== Zinc finger (C3HC4-type RING finger) family protein (IAP1) in Arabidopsis thaliana ==

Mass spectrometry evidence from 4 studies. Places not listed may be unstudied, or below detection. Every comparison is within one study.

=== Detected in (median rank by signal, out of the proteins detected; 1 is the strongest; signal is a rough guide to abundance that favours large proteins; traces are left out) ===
- seed	no. 5100 of 7800 (1 study)
- whole plant	no. 6800 of 10000 (1 study)

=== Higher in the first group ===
- proUBQ10::sfGFP-MfnG (OMY-producing) vs wild type — roots of 14-day-old Arabidopsis thaliana seedlings grown on MS Gelzan plates — 2.2x (n=3)

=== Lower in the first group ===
- imbibed (48 h) vs after-ripened seeds, monosomal fraction — seeds of Arabidopsis thaliana accession Cvi-0 — quantified only in Cvi AR mono (n=3)